## Gallus gallus TSSC1 (Tumor suppressing subtransferable candidate 1) [A0A3Q3ARS2]

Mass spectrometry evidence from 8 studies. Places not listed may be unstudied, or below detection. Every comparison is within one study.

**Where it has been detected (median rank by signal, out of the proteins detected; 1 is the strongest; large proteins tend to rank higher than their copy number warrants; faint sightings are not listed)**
• brain | no. 1300 of 6300 (1 study)
• bursa of Fabricius (Gallus gallus with Reticuloendotheliosis virus) | no. 2100 of 5600 (1 study)
• DT40 cells | no. 2200 of 5100 (2 studies, 2000 to 2400)
• chondrogenic micromass culture | no. 2400 of 5900 (1 study)
• midbrain | no. 2400 of 5800 (1 study)
• liver | no. 2900 of 5300 (1 study)

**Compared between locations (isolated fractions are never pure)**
• migrasomes (trypsin) vs cell body — Gallus gallus embryo cells — 1.3× lower (n=2)